== TGGT1_258240 (chromodomain helicase DNA binding protein CHD1/SWI2/SNF2) in Toxoplasma gondii ==

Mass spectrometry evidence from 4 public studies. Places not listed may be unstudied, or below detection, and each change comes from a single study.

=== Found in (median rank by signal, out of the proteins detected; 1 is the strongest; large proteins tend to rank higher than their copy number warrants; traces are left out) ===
- tachyzoites  #840 of 4400 (3 studies, 290 to 1100)
- cultured cells  #1100 of 2600 (1 study)

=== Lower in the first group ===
- Toxoplasma gondii GT1 tachyzoites purified from infected human foreskin fibroblast cultures; iron depletion (deferoxamine) vs control: 1.7-fold (n=3)